**Mus musculus Gtf2ird1 (General transcription factor II-I repeat domain-containing protein 1)**

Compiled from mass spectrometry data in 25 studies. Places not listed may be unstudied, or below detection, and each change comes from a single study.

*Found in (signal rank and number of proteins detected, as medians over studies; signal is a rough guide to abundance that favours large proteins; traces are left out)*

- MIN6 cells  no. 1000 of 8300 (1 study)
- kidney tubules  no. 2200 of 5600 (1 study)
- hepatoma cells  no. 4100 of 8600 (1 study)
- colon epithelial cells  no. 3900 of 7300 (2 studies, 3200 to 4500)
- MH22a cells  no. 3600 of 6300 (1 study)
- retina  no. 4000 of 7300 (1 study)
- colon epithelium (Mus musculus with Citrobacter rodentium)  no. 3800 of 6300 (1 study)
- ovary  no. 4900 of 7900 (1 study)
- muscle stem cells  no. 4600 of 6900 (1 study)
- Hepa 1-6 cells  no. 5000 of 7800 (1 study)
- colon  no. 5300 of 8800 (1 study)
- pluripotent stem cells  no. 4800 of 7000 (1 study)
- embryonic stem cells  no. 5200 of 7700 (2 studies, 5000 to 5400)

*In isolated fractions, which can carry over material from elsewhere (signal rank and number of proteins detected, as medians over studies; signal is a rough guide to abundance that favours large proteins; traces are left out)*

- embryonic stem cells, chromatin  no. 1400 of 6100 (2 studies, 1000 to 1800)

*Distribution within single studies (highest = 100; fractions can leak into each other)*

- fractions of neural stem cells: nucleus 100, whole 27, cytosol 21

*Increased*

- CD8 T cells sorted from lymph nodes of P14 TCR-transgenic mice after in vitro peptide stimulation | PD184352 (2 uM) vs no inhibitor, both GP33-stimulated for 24 h | 1.6x (n=3)
- allograft tumors of mouse melanoma cells grown in C57BL/6 mice | Ndufs4 knockout vs non-targeting control | 1.3x (n=4)
- sorted male germ cells from mouse testis | early pachytene vs zygotene spermatocytes | quantified only in Early pachytene (n=3)

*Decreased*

- mouse embryonic fibroblasts with wild-type eIF2α (S/S) | 200 nM halofuginone (5 h) vs untreated, in eIF2α S/S cells | 1.8x (n=2)
- mouse embryonic fibroblasts with non-phosphorylatable eIF2α (S51A, A/A) | 200 nM halofuginone (5 h) vs untreated, in eIF2α A/A cells | 2x (n=2)
- sorted male germ cells from mouse testis | round spermatids vs late diplotene spermatocytes | 5.4x (n=3)

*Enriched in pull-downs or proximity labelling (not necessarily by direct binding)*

- streptavidin pull-downs from mouse cells expressing ectromelia virus C15 protein constructs | C15-TurboID proximity labeling vs 802-TurboID control | 2.1x (n=5)
- streptavidin pull-downs from mouse embryonic stem cells stably expressing BirA* fusion proteins | BirA*-LSD1 pull-down vs BirA*-NLS, before retinoic acid | 5x (n=4)
- streptavidin pull-downs from mouse embryonic stem cells stably expressing BirA* fusion proteins | BirA*-LSD1 pull-down vs BirA*-NLS, retinoic acid for 66 h | quantified only in LSD1 66 h (n=4)
- streptavidin pull-downs from mouse embryonic stem cells expressing a p300 proximity-labelling fusion | biotin-labelled p300 proximity pull-down vs no-biotin control | quantified only in Plus biotin (n=6)

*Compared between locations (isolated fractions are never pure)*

- mouse neural stem cells | nucleus vs whole cell input | 3.3x higher (n=4)
- mouse neural stem cells | nucleus vs cytosol | 4.4x higher (n=4)